Title: I79_006860 Sodium/potassium-transporting ATPase subunit alpha in Cricetulus griseus [G3H8Z9]

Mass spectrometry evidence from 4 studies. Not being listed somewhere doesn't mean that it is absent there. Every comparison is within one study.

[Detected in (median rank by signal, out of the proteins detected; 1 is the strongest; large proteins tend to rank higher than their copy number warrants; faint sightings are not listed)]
- CHO-K1GS cells; #240 of 4700 (1 study)
- CHO-K1 cells; #370 of 4400 (3 studies, 320 to 400)

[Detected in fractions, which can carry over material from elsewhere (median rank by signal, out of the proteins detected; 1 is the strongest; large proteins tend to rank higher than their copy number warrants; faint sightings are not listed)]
- CHO cells, subcellular fractions pooled; #150 of 4600 (1 study)